Title: DKFZp686K06110 – PG-M in Homo sapiens [Q6MZK8]

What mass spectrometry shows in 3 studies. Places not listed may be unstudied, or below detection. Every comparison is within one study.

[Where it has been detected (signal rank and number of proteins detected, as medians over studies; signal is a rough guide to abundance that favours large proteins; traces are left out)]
kidney organoids [rank 2300 of 4200 (1 study)]

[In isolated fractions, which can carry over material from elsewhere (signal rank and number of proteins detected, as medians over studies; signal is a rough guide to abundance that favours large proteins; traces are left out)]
Man-13 embryonic stem cells, culture medium [rank 75 of 2300 (1 study)]

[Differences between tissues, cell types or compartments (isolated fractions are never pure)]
laser-microdissected formalin-fixed paraffin-embedded lung sections from people with idiopathic pulmonary fibrosis; blood vessels vs alveoli: 10× higher (n=3)